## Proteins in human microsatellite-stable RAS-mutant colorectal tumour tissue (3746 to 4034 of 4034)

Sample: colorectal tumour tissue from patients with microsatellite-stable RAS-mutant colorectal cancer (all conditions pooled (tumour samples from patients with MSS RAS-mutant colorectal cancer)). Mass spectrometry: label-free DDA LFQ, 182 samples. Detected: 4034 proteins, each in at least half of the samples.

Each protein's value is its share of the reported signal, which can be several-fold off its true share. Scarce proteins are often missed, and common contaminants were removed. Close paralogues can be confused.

LTBP4: 3.9 ppm; CD2BP2: 3.9 ppm; ABCC1: 3.9 ppm; MON2: 3.9 ppm; ATG4B: 3.9 ppm; ELMO1: 3.9 ppm; IFT27: 3.9 ppm; SDC4: 3.9 ppm; MFN2: 3.9 ppm; MCFD2: 3.9 ppm; YIPF5: 3.9 ppm; TJP3: 3.9 ppm; ACE2: 3.8 ppm; FUNDC2: 3.8 ppm; TNXB: 3.8 ppm; MCEE: 3.8 ppm; CHMP2B: 3.8 ppm; TRRAP: 3.8 ppm; MYO9B: 3.8 ppm; THOC3: 3.8 ppm; ALG11: 3.8 ppm; ANTXR1: 3.8 ppm; PRPF38B: 3.8 ppm; COA7: 3.8 ppm.
ECM1: 3.8 ppm; ABCB10: 3.8 ppm; NOP16: 3.8 ppm; ELF1: 3.8 ppm; CMC4: 3.8 ppm; ADAP1: 3.8 ppm; THNSL1: 3.8 ppm; EXOSC6: 3.8 ppm; PRPF38A: 3.7 ppm; QRSL1: 3.7 ppm; TAMM41: 3.7 ppm; SORBS2: 3.7 ppm; HEXIM1: 3.7 ppm; POP1: 3.7 ppm; NUBPL: 3.7 ppm; DDX60: 3.7 ppm; QKI: 3.7 ppm; GPR89B/GPR89A: 3.7 ppm; MAP1B: 3.7 ppm; OXSM: 3.7 ppm; PGGT1B: 3.6 ppm; TRMT5: 3.6 ppm; NCF4: 3.6 ppm; ITGA3: 3.6 ppm.
PALM2AKAP2: 3.6 ppm; IRF6: 3.6 ppm; MME: 3.6 ppm; PTGIS: 3.6 ppm; COMMD10: 3.6 ppm; MPG: 3.6 ppm; ASH2L: 3.6 ppm; NOL11: 3.6 ppm; BLOC1S1: 3.5 ppm; DNAJC9: 3.5 ppm; DOCK7: 3.5 ppm; PACS1: 3.5 ppm; CNOT9: 3.5 ppm; TG: 3.5 ppm; SERPINA4: 3.5 ppm; LYRM4: 3.5 ppm; CAMK1D: 3.5 ppm; MRPL20: 3.5 ppm; CLCC1: 3.5 ppm; TNFAIP8: 3.4 ppm; MRPL54: 3.4 ppm; HSPB6: 3.4 ppm; RPRD1A: 3.4 ppm; FNBP1: 3.4 ppm.
CMA1: 3.4 ppm; GNB4: 3.4 ppm; OXR1: 3.4 ppm; TUBGCP3: 3.4 ppm; ITPK1: 3.4 ppm; MAP3K14: 3.4 ppm; PDRG1: 3.4 ppm; UBL5: 3.4 ppm; STRN3: 3.4 ppm; TMEM167A: 3.4 ppm; ACP5: 3.4 ppm; WNK1: 3.4 ppm; SULF1: 3.4 ppm; RFC5: 3.4 ppm; WLS: 3.4 ppm; GSKIP: 3.4 ppm; OARD1: 3.4 ppm; MRPS18C: 3.4 ppm; SLAIN2: 3.4 ppm; BCL2L14: 3.3 ppm; SLC7A5: 3.3 ppm; PRNP: 3.3 ppm; TINAGL1: 3.3 ppm; HYDIN: 3.3 ppm.
NFXL1: 3.3 ppm; PDK2: 3.3 ppm; CENPV: 3.3 ppm; NAGLU: 3.3 ppm; WDR4: 3.3 ppm; INTS3: 3.3 ppm; LARP4B: 3.3 ppm; PARP14: 3.3 ppm; NOP14: 3.3 ppm; ST3GAL4: 3.3 ppm; SLC7A1: 3.3 ppm; NUBP1: 3.2 ppm; SNX7: 3.2 ppm; FECH: 3.2 ppm; POLD1: 3.2 ppm; NCAPG: 3.2 ppm; EXOSC1: 3.2 ppm; GOLM2: 3.2 ppm; RRP1B: 3.2 ppm; SERPINE2: 3.2 ppm; ACAD10: 3.2 ppm; MRPL42: 3.2 ppm; CAPS: 3.2 ppm; PDPK1/PDPK2P: 3.1 ppm.
PARS2: 3.1 ppm; NUP58: 3.1 ppm; DDX50: 3.1 ppm; XPNPEP3: 3.1 ppm; WTAP: 3.1 ppm; GET4: 3.1 ppm; TRIM29: 3.1 ppm; SUMF1: 3.1 ppm; LSM1: 3 ppm; TERF2: 3 ppm; IGLV3-19: 3 ppm; AMY2A: 3 ppm; PPIG: 3 ppm; DHX29: 3 ppm; EOGT: 3 ppm; DCTN5: 3 ppm; CDH11: 3 ppm; ITFG1: 3 ppm; PCID2: 3 ppm; CWF19L1: 3 ppm; NHLRC3: 3 ppm; UTP14A: 3 ppm; SERF2: 3 ppm; CHMP1B: 3 ppm.
NMD3: 3 ppm; DDX54: 3 ppm; CDK9: 2.9 ppm; WIPF1: 2.9 ppm; TACC1: 2.9 ppm; NCOR1: 2.9 ppm; MSRB2: 2.9 ppm; PEX19: 2.9 ppm; TBL3: 2.9 ppm; DDX24: 2.9 ppm; FHIT: 2.9 ppm; SP100: 2.9 ppm; GIMAP1: 2.9 ppm; PPP1R12B: 2.9 ppm; RBM42: 2.9 ppm; NR2C2AP: 2.9 ppm; TMEM263: 2.8 ppm; WDR44: 2.8 ppm; PRIM2: 2.8 ppm; ACP3: 2.8 ppm; PRKCI: 2.8 ppm; RPRD2: 2.8 ppm; UBE2A: 2.8 ppm; RNASE1: 2.8 ppm.
IGFBP2: 2.8 ppm; CNOT3: 2.8 ppm; SPRYD7: 2.8 ppm; C11orf68: 2.8 ppm; CAB39L: 2.8 ppm; COL5A1: 2.8 ppm; TRMT61B: 2.7 ppm; UBE2H: 2.7 ppm; ASCC1: 2.7 ppm; CSPG4: 2.7 ppm; MTM1: 2.7 ppm; BOP1: 2.7 ppm; LAMA5: 2.7 ppm; GCNT3: 2.7 ppm; FDX1: 2.7 ppm; OSBPL9: 2.7 ppm; MOSPD2: 2.7 ppm; ASAP2: 2.7 ppm; APBB1IP: 2.7 ppm; PLPP2: 2.7 ppm; BCAP29: 2.7 ppm; GABPA: 2.7 ppm; NCAPD2: 2.7 ppm; PCIF1: 2.7 ppm.
SHOC2: 2.7 ppm; SFT2D3: 2.6 ppm; POU2F1/POU2F3/POU2F2: 2.6 ppm; MICAL2: 2.6 ppm; CEBPZ: 2.6 ppm; DHX16: 2.6 ppm; ATP9A: 2.6 ppm; AARSD1: 2.6 ppm; NOC3L: 2.6 ppm; BAK1: 2.6 ppm; VPS18: 2.6 ppm; MYD88: 2.6 ppm; SCLY: 2.5 ppm; CRYZL1: 2.5 ppm; DAPK3: 2.5 ppm; DCP1A: 2.5 ppm; ISCU: 2.5 ppm; ITGA7: 2.5 ppm; DDX56: 2.5 ppm; EXOSC9: 2.5 ppm; SDSL: 2.5 ppm; ITGB3: 2.5 ppm; DMD: 2.5 ppm; IGHV3-15: 2.5 ppm.
SLC27A3: 2.5 ppm; TEX10: 2.5 ppm; GNAO1: 2.5 ppm; SLC35F6: 2.5 ppm; ERN2: 2.4 ppm; F9: 2.4 ppm; WAS: 2.4 ppm; ARID1A: 2.4 ppm; SPINK1: 2.4 ppm; NOB1: 2.4 ppm; TCEA3: 2.4 ppm; GGA1: 2.4 ppm; MYO1G: 2.3 ppm; NOC4L: 2.3 ppm; PWP1: 2.3 ppm; SELENOS: 2.3 ppm; DCAF8: 2.3 ppm; TRMT1: 2.3 ppm; RABEP2: 2.3 ppm; RBPMS: 2.3 ppm; MRPL55: 2.2 ppm; REPS1: 2.2 ppm; FTSJ3: 2.2 ppm; CERT1: 2.2 ppm.
RDH14: 2.2 ppm; CCZ1/CCZ1B: 2.2 ppm; EIF4EBP2: 2.2 ppm; LSG1: 2.2 ppm; TSR2: 2.1 ppm; UBE2J1: 2.1 ppm; RCOR1: 2.1 ppm; CHAMP1: 2.1 ppm; RRP8: 2.1 ppm; ERC1: 2.1 ppm; MAP3K20: 2.1 ppm; STX5: 2.1 ppm; KIF21A: 2.1 ppm; CALB2: 2 ppm; RPL26L1: 2 ppm; CKMT2: 2 ppm; MINK1: 2 ppm; ANKRD28: 2 ppm; PPP2R5C: 2 ppm; FUT8: 2 ppm; XRCC4: 2 ppm; OTC: 1.9 ppm; KRT7: 1.9 ppm; GTF3C4: 1.9 ppm.
TOX4/TOX3: 1.9 ppm; UBAP2: 1.9 ppm; GATB: 1.9 ppm; CDCP1: 1.8 ppm; YIPF3: 1.8 ppm; HSPA13: 1.8 ppm; RNF170: 1.8 ppm; WDR3: 1.8 ppm; OSBPL10: 1.7 ppm; INPP4B: 1.7 ppm; RAB22A: 1.7 ppm; WDR33: 1.7 ppm; DAP: 1.7 ppm; PPP6R2: 1.7 ppm; DPF2: 1.7 ppm; TOR4A: 1.6 ppm; MDK: 1.6 ppm; PODXL: 1.4 ppm; PEX14: 1.4 ppm; VPS33A: 1.3 ppm; AKAP8: 1.2 ppm; CAPN6: 1.2 ppm; DOCK11: 1.1 ppm; SMPDL3B: 0.92 ppm.
TUBGCP2: 0.69 ppm.